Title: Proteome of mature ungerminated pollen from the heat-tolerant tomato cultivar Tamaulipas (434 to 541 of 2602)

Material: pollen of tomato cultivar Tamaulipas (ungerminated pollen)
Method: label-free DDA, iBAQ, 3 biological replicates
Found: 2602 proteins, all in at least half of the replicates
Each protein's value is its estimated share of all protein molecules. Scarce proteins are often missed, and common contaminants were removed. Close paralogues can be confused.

gene or accession	protein	matched species	amount (ppm)
Solyc05g055760.3.1isopentenyldiphosphate	Solyc05g055760.3.1 isopentenyl diphosphate isomerase		420
Solyc08g065220.3.1glycinedecarboxylasep-	Solyc08g065220.3.1 glycine decarboxylase p-protein		410
Solyc09g010630.3.1HSC2-like	Solyc09g010630.3.1 HSC2-like		410
Solyc03g111310.3.1Snf1-relatedproteinkin	Solyc03g111310.3.1 Snf1-related protein kinase regulatory subunit gamma.1		400
CQW23_18426	Solyc08g008310.3.1 Long chain acyl-CoA synthetase 2 (AHRD V3.3 *** A0A2G2W2V7_CAPBA)	Capsicum baccatum	400
Solyc05g026540.3.1transmembraneprotein(P	Solyc05g026540.3.1 transmembrane protein (Protein of unknown function DUF2359%2C transmembrane) (AHRD V3.3 *** AT1G23170.2)		400
Solyc05g056310.3.1T-complexprotein.1	Solyc05g056310.3.1 T-complex protein.1		400
Solyc07g062970.3.1proteinphosphatase2C	Solyc07g062970.3.1 protein phosphatase 2C		400
CTI12_AA501940	Solyc03g111230.4.1 60S ribosomal protein L17 (AHRD V3.3 *** A0A2U1LCZ6_ARTAN)	Artemisia annua	400
A0A1U8F1N4	Solyc05g010260.5.1 6-phosphogluconate dehydrogenase, decarboxylating (AHRD V3.11 *** tr	Capsicum annuum	400
A0A2G2Z3N6	Solyc07g054640.1.1 External alternative NAD(P)H-ubiquinone oxidoreductase B1, mitochondrial (AHRD V3.3 *** A0A2G2Z3N6_CAPAN)	Capsicum annuum	400
CTI12_AA482110	Solyc05g007490.3.1 S-adenosyl-L-methionine-dependent methyltransferases superfamily protein (AHRD V3.3 *** A0A2U1LK68_ARTAN)	Artemisia annua	390
A0A2G2X0V7	Solyc04g079180.3.1 Succinate dehydrogenase subunit 5, mitochondrial (AHRD V3.3 *** A0A2G2X0V7_CAPBA)	Capsicum baccatum	390
AIR3	Solyc09g009750.3.1 Subtilisin-like protease (AHRD V3.3 *** O82440_ARATH)	Arabidopsis thaliana	390
CQW23_00808	Solyc08g075690.3.1 Acyl-CoA-binding protein (AHRD V3.3 *** A0A2G2XLT1_CAPBA)	Capsicum baccatum	380
Q9XJ31	Solyc01g110290.3.1 Squalene synthase (AHRD V3.3 *** Q9XJ31_SOLTU),Pfam:PF00494	Solanum lycopersicum	380
LOC109019055	Solyc01g095410.3.1 eukaryotic translation initiation factor 1A-like (AHRD V3.3 *** A0A2I4HKY5_9ROSI)	Juglans regia	380
LOC109009759	Solyc12g043000.3.1 Coatomer subunit beta (AHRD V3.3 *** A0A2I4GPU3_9ROSI)	Juglans regia	380
T459_10712	Solyc03g118650.3.1 Aldose 1-epimerase (AHRD V3.3 *** A0A2G3A308_CAPAN)	Capsicum annuum	380
L195_g011556	Solyc11g005050.2.1 Mitochondrial ATP synthase subunit (AHRD V3.3 *** A0A2K3PHV4_TRIPR)	Trifolium pratense	380
A5JPK5	Solyc09g082990.3.1 GDP-mannose-3,5-epimerase (AHRD V3.3 *** A5JPK5_VITVI)	Vitis vinifera	370
MAP2A	Solyc06g082090.4.1 Methionine aminopeptidase 2A (AHRD V3.3 *** A0A2I0WVF2_9ASPA)	Dendrobium catenatum	370
CQW23_24947	Solyc10g079500.2.1 Inosine-5-monophosphate dehydrogenase (AHRD V3.3 *** A0A2G2VW93_CAPBA)	Capsicum baccatum	370
CQW23_00635	Solyc08g076990.3.1 Acetylornithine deacetylase (AHRD V3.3 *** A0A2G2XLB1_CAPBA)	Capsicum baccatum	370
A0A2G3DA33	Solyc02g094370.1.1 Exocyst subunit Exo70 family protein (AHRD V3.3 *** A0A2G3DA33_CAPCH)		370
CQW23_22437	Solyc03g095840.3.1 Eukaryotic translation initiation factor 2 subunit alpha (AHRD V3.3 *** A0A2G2W0V8_CAPBA)	Capsicum baccatum	370
CFOL_v3_21996	Solyc01g057220.3.1 Pectinesterase (AHRD V3.3 *** A0A1Q3CE67_CEPFO)	Cephalotus follicularis	370
T459_04818	Solyc02g067930.3.1 Glycerol-3-phosphate dehydrogenase	Capsicum annuum	370
T459_18779	Solyc07g005940.4.1 V-type proton ATPase subunit H (AHRD V3.3 *** A0A2G2YZQ7_CAPAN)	Capsicum annuum	370
A0A2G3C0C2	Solyc07g049600.4.1 Fimbrin-5 (AHRD V3.3 *** A0A2G3C0C2_CAPCH)		370
BVC80_277g21	Solyc11g073200.2.1 11-S seed storage protein (AHRD V3.3 *** A0A200Q154_9MAGN)	Macleaya cordata	370
Solyc06g076020.3.1heatshockprotein70kD	Solyc06g076020.3.1 heat shock protein 70 kD		360
T459_15891	Solyc06g007930.3.1 Cytochrome b5 (AHRD V3.3 *** A0A1U8GY41_CAPAN)	Capsicum annuum	360
L195_g016793	Solyc06g054250.4.1 5-nucleotidase surE-like protein (AHRD V3.3 *** A0A2K3MS27_TRIPR)	Trifolium pratense	360
BVC80_9069g23	Solyc12g043120.2.1 Heat shock protein 70 family (AHRD V3.3 *** A0A200PNX6_9MAGN)	Macleaya cordata	360
GLOIN_2v1855778	Solyc11g072880.2.1 Calcium-transporting ATPase (AHRD V3.3 *** U9T0G4_RHIID)	Rhizophagus irregularis	360
Solyc06g063310.2.1ATP-dependentRNAhelica	Solyc06g063310.2.1 ATP-dependent RNA helicase (AHRD V3.3 *** AT4G30010.1)		360
Solyc10g074500.2.1mitochondrialNAD-depen	Solyc10g074500.2.1 mitochondrial NAD-dependent isocitrate dehydrogenase		360
CTI12_AA228580	Solyc08g075870.3.1 S-adenosyl-L-methionine-dependent methyltransferases superfamily protein (AHRD V3.3 *** A0A2U1NU97_ARTAN)	Artemisia annua	360
Solyc03g118910.1.1T-complexprotein.1	Solyc03g118910.1.1 T-complex protein.1		360
CQW23_10014	Solyc04g058070.3.1 UDP-sugar pyrophosphorylase (AHRD V3.3 *** A0A2G2WYE7_CAPBA)	Capsicum baccatum	360
A0A2G3BXD8	Solyc07g005560.3.1 Eukaryotic translation initiation factor 5A (AHRD V3.3 *** A0A2G3BXD8_CAPCH)		360
A0A2G3CUV3	Solyc03g078290.3.1 40S ribosomal protein S18 (AHRD V3.3 *** A0A2G3CUV3_CAPCH)		350
E5GB64	Solyc01g005310.3.1 Dynamin (AHRD V3.3 *** E5GB64_CUCME)	Cucumis melo	350
Solyc08g016750.3.1Pyruvatedehydrogenase.	Solyc08g016750.3.1 Pyruvate dehydrogenase .1		350
Solyc12g008720.2.160SribosomalproteinL.1	Solyc12g008720.2.1 60S ribosomal protein L.1		350
MPC9	Solyc04g064500.5.1 Protein phosphatase 2C (AHRD V3.11 *** tr	Mesembryanthemum crystallinum	350
D9I9X9	Solyc10g084660.2.1 Actin-depolymerizing factor (AHRD V3.3 *** D9I9X9_HEVBR)	Hevea brasiliensis	350
Solyc02g062870.3.1Polyolmonosaccharidetr	Solyc02g062870.3.1 Polyol monosaccharide transporter 7		340
T459_19248	Solyc07g008370.5.1 60S ribosomal protein L7 (AHRD V3.11 *** tr	Capsicum annuum	340
nuoB	Solyc11g070030.2.1 NADH-quinone oxidoreductase subunit B (AHRD V3.3 *** A0A1V9H215_9XANT)	Xanthomonas phaseoli	340
CFOL_v3_33367	Solyc09g082320.3.1 Proteasome subunit beta (AHRD V3.3 *** A0A1Q3DBP1_CEPFO)	Cephalotus follicularis	340
Solyc06g073790.3.140SribosomalproteinS.1	Solyc06g073790.3.1 40S ribosomal protein S.1		340
A0A1U8FYL3	Solyc03g019720.5.1 Gamma carbonic anhydrase-like 2, mitochondrial (AHRD V3.11 *** tr	Capsicum annuum	340
A0A1U8GK73	Solyc11g013870.2.1 GDSL esterase/lipase At4g16230-like (AHRD V3.3 *** A0A1U8GK73_CAPAN)		340
BVC80_521g159	Solyc10g050470.3.1 Leucine-rich repeat (AHRD V3.3 *-* A0A200R9L9_9MAGN)	Macleaya cordata	340
Q7XXS3	Solyc10g047650.4.1 CHCH domain containing protein, expressed (AHRD V3.11 *** tr	Oryza sativa	340
Solyc05g052150.4.1ATPsynthasesubunitdelt	Solyc05g052150.4.1 ATP synthase subunit delta, mitochondrial (AHRD V3.3 *-* ATP4_IPOBA)		330
T459_32274	Solyc02g078190.3.1 V-type proton ATPase subunit G (AHRD V3.3 *** A0A1U8G030_CAPAN)	Capsicum annuum	330
A0A2G2WJF0	Solyc06g050770.3.1 Alpha-soluble NSF attachment protein (AHRD V3.3 *** A0A2G2WJF0_CAPBA),Pfam:PF14938	Capsicum baccatum	330
Solyc04g082640.3.1innermembranelocalized	Solyc04g082640.3.1 inner membrane localized protein (AHRD V3.3 *-* AT1G42960.1)		330
A0A2G3CUD9	Solyc03g096000.3.1 Clathrin heavy chain (AHRD V3.3 *** A0A2G3CUD9_CAPCH)		330
A0A2G3B416	Solyc12g088720.2.1 Polyadenylate-binding protein (AHRD V3.3 *** A0A2G3B416_CAPCH)		330
Q8W505	Solyc12g088160.3.1 Phosphoenolpyruvate carboxykinase (AHRD V3.3 *** Q8W505_SOLLC)	Solanum lycopersicum	320
L195_g019329	Solyc01g106210.3.1 Heat shock protein 70 kDa (AHRD V3.3 *** A0A2K3MZA1_TRIPR)	Trifolium pratense	320
T459_26271	Solyc10g081920.2.1 Coatomer subunit beta (AHRD V3.3 *** A0A1U8EI71_CAPAN)	Capsicum annuum	320
T459_30608	Solyc12g056450.2.1 3-hydroxy-3-methylglutaryl coenzyme A synthase (AHRD V3.3 *** A0A1U8F7M5_CAPAN)	Capsicum annuum	320
Solyc01g088080.3.1T-complexprotein.1	Solyc01g088080.3.1 T-complex protein.1		320
A0A2G3CUB7	Solyc03g096360.5.1 60S ribosomal protein L35a-3 (AHRD V3.11 *** tr		320
BVC80_8649g5	Solyc06g050590.3.1 Biotin/lipoyl attachment (AHRD V3.3 *** A0A200QBF2_9MAGN)	Macleaya cordata	320
Solyc01g111170.3.1cyclophilin	Solyc01g111170.3.1 cyclophilin		320
A0A2G2X8M1	Solyc03g112870.3.1 Phosphoenolpyruvate/phosphate translocator 1, chloroplastic (AHRD V3.3 *** A0A2G2X8M1_CAPBA)	Capsicum baccatum	320
Solyc02g082410.4.1Tonoplastmonosaccharid	Solyc02g082410.4.1 Tonoplast monosaccharide transporter 3		320
CQW23_16393	Solyc07g005600.4.1 Transmembrane 9 superfamily member (AHRD V3.3 *** A0A2G2WAT2_CAPBA)	Capsicum baccatum	320
A0A2I4HJZ8	Solyc06g073360.3.1 succinate dehydrogenase subunit 7B, mitochondrial (AHRD V3.3 *** A0A2I4HJZ8_9ROSI)	Juglans regia	320
CQW23_29634	Solyc09g055250.3.1 Reticulon-like protein (AHRD V3.3 *** A0A2G2VCR3_CAPBA)	Capsicum baccatum	320
Solyc09g011800.3.1PA.1	Solyc09g011800.3.1 PA.1		320
LOC107829582	Solyc06g008120.1.1 mitochondrial import receptor subunit TOM9-2 (AHRD V3.3 *** A0A1S4DGA3_TOBAC)	Nicotiana tabacum	310
A0A2G3C862	Solyc01g104920.3.1 Vesicle-fusing ATPase (AHRD V3.3 *** A0A2G3C862_CAPCH)		310
Solyc01g007910.3.1succinyl-CoAligasealph	Solyc01g007910.3.1 succinyl-CoA ligase alpha.1		310
Solyc02g085790.3.1T-complexprotein.1	Solyc02g085790.3.1 T-complex protein.1		310
T459_09613	Solyc05g043320.3.1 GDSL esterase/lipase (AHRD V3.3 *** A0A2G2ZZW7_CAPAN)	Capsicum annuum	310
LOC104237697	Solyc02g021420.3.1 villin-4-like (AHRD V3.3 *** A0A1U7XDQ7_NICSY)	Nicotiana sylvestris	310
A0A200QMJ3	Solyc07g063890.3.1 Ribosomal protein L2 (AHRD V3.11 *** tr	Macleaya cordata	310
BVC80_8969g13	Solyc08g007220.4.1 Hyaluronan/mRNA-binding protein (AHRD V3.11 *** tr	Macleaya cordata	310
T459_02614	Solyc01g088020.3.1 Protein transport protein SEC31-like protein B (AHRD V3.3 *** A0A2G3AKI6_CAPAN)	Capsicum annuum	310
BVC80_1667g68	Solyc11g012080.2.1 Mitochondrial pyruvate carrier (AHRD V3.3 *** A0A200RBJ0_9MAGN)	Macleaya cordata	310
A0A2G3CGY3	Solyc05g046330.5.1 Dolichyl-diphosphooligosaccharide--protein glycosyltransferase subunit 2 (AHRD V3.11 *** tr		310
A0A2G3BR15	Solyc08g006820.5.1 Transmembrane 9 superfamily member (AHRD V3.11 *** tr		310
Solyc02g063070.3.1tft4	Solyc02g063070.3.1 tft4		300
ACO	Solyc12g005860.2.1 Aconitate hydratase (AHRD V3.3 *** Q9FVE9_TOBAC)	Nicotiana tabacum	300
H6VUU5	Solyc01g079820.3.1 Peroxiredoxin (AHRD V3.3 *** H6VUU5_9FABA)	Ammopiptanthus mongolicus	300
Q10MS3	Solyc01g006980.4.1 Malonyl CoA-acyl carrier protein transacylase containing protein, expressed (AHRD V3.3 *** Q10MS3_ORYSJ)	Oryza sativa	300
BVC80_1837g340	Solyc03g005740.3.1 Microsomal signal peptidase 12kDa subunit (AHRD V3.3 *** A0A200R462_9MAGN)	Macleaya cordata	300
CFOL_v3_01461	Solyc08g007940.4.1 LIM domain-containing protein (AHRD V3.3 *** A0A1Q3AQI7_CEPFO)	Cephalotus follicularis	300
A0A2G3B4Y1	Solyc12g096540.2.1 40S ribosomal protein S10 (AHRD V3.3 *** A0A2G3B4Y1_CAPCH)		300
BVC80_1499g18	Solyc06g066100.3.1 DNA/RNA-binding protein Alba-like (AHRD V3.3 *** A0A200QVB2_9MAGN)	Macleaya cordata	300
T459_06029	Solyc02g081700.1.1 Proteasome subunit alpha type (AHRD V3.3 *** A0A1U8FNG0_CAPAN)	Capsicum annuum	290
Solyc11g073050.2.1ethylene-responsivesma	Solyc11g073050.2.1 ethylene-responsive small GTP-binding protein		290
A0A2U1QDH2	Solyc10g008190.3.1 Nucleic acid-binding, OB-fold (AHRD V3.3 *-* A0A2U1QDH2_ARTAN)	Artemisia annua	290
CTI12_AA295300	Solyc03g006680.3.1 Adenine nucleotide alpha hydrolases-like superfamily protein (AHRD V3.3 *** A0A2U1N8C2_ARTAN)	Artemisia annua	290
K4CFM5	Solyc07g053280.4.1 Ketol-acid reductoisomerase (AHRD V3.3 *** K4CFM5_SOLLC)		290
CTI12_AA272920	Solyc01g006900.3.1 MD-2-related lipid recognition domain-containing protein / ML domain-containing protein (AHRD V3.3 *** A0A2U1NF61_ARTAN)	Artemisia annua	290
Solyc05g046390.3.1neuronalacetylcholiner	Solyc05g046390.3.1 neuronal acetylcholine receptor subunit alpha-5 (AHRD V3.3 *** AT2G31490.1)		290
Solyc02g093680.3.1succinatedehydrogenase	Solyc02g093680.3.1 succinate dehydrogenase		290
A0A2G3B580	Solyc12g099100.2.1 Dihydrolipoyl dehydrogenase (AHRD V3.3 *** A0A2G3B580_CAPCH)		290
A0A2G3CCI9	Solyc06g084180.3.1 Major pollen allergen Ole e 6 (AHRD V3.3 *** A0A2G3CCI9_CAPCH)		280
Solyc08g076460.3.1Dolichyl-diphosphoolig	Solyc08g076460.3.1 Dolichyl-diphosphooligosaccharide--protein glycosyltransferase subunit DA.1		280